Title: Mus musculus Fam83b, Protein FAM83B

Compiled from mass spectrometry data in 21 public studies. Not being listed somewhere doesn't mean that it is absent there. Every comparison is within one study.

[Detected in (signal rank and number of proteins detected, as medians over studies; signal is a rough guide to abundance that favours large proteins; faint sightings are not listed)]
• paw skin: #1100 of 6900 (2 studies, 1000 to 1200)
• colon epithelial cells: #1400 of 7300 (2 studies, 1400 to 1500)
• intestinal crypts: #1900 of 4100 (1 study)
• colon epithelium (Mus musculus with Citrobacter rodentium): #2400 of 6300 (1 study)
• intestinal epithelial cells: #3200 of 7300 (1 study)
• stomach: #3700 of 8000 (2 studies, 2700 to 4700)
• gastric epithelial cells: #2800 of 4400 (1 study)
• intestine: #4100 of 7800 (2 studies, 3100 to 5200)
• ileum: #3800 of 6100 (1 study)
• intestinal organoids: #3600 of 5300 (2 studies, 3100 to 4200)
• colon: #5100 of 9400 (2 studies, 4600 to 5700)
• spinal cord: #4500 of 6900 (1 study)
• proximal colon: #4100 of 5900 (1 study)
• lung: #5600 of 9700 (1 study)

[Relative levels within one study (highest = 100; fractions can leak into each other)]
• paw skin 100

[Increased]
• Hpb infection (day 14) vs naive, in control mice — duodenum of adult MCPT5WT x ST2f/f littermate control mice — 2.2-fold (n=4)
• Hpb infection (day 14) vs naive, in mast cell ST2 cKO mice — duodenum of adult MCPT5Cre x ST2f/f mast cell ST2 conditional knockout mice — 2.5-fold (n=4)
• imiquimod with vehicle gel vs vehicle gel only — back skin of adult mice — 1.6-fold (n=6)

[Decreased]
• wild-type C. rodentium-attached cells (6 dpi) vs uninfected — EpCAM+ colonic epithelial cells sorted from distal colon of C57BL/6 mice — 1.5-fold (n=3)
• CRM12 C. rodentium-attached cells (6 dpi) vs uninfected — EpCAM+ colonic epithelial cells sorted from distal colon of C57BL/6 mice — 1.4-fold (n=3)

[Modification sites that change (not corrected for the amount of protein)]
• S388 phosphorylation (Q0VBM2): full-length Fgfr2 overexpression vs GFP — mouse NMuMG mammary epithelial cells stably expressing the indicated construct — 2.1-fold lower (n=4)
• S388 phosphorylation (Q0VBM2): Fgfr2 lacking exon 18 overexpression vs GFP — mouse NMuMG mammary epithelial cells stably expressing the indicated construct — quantified only in GFP control (n=4)
• S466 phosphorylation (Q0VBM2): full-length Fgfr2 overexpression vs GFP — mouse NMuMG mammary epithelial cells stably expressing the indicated construct — 1.9-fold lower (n=4)
• S466 phosphorylation (Q0VBM2): Fgfr2 lacking exon 18 overexpression vs GFP — mouse NMuMG mammary epithelial cells stably expressing the indicated construct — 3.3-fold lower (n=4)
• S466 phosphorylation (Q0VBM2): Fgfr2 lacking exon 18 vs full-length Fgfr2 — mouse NMuMG mammary epithelial cells stably expressing the indicated construct — 1.7-fold lower (n=4)
• S664 phosphorylation (Q0VBM2): full-length Fgfr2 overexpression vs GFP — mouse NMuMG mammary epithelial cells stably expressing the indicated construct — 2-fold lower (n=4)
• S664 phosphorylation (Q0VBM2): Fgfr2 lacking exon 18 overexpression vs GFP — mouse NMuMG mammary epithelial cells stably expressing the indicated construct — quantified only in GFP control (n=4)
• Y683 phosphotyrosine (Q0VBM2): Fgfr2 lacking exon 18 vs full-length Fgfr2 — mouse NMuMG mammary epithelial cells stably expressing the indicated construct — 3.5-fold lower (n=3)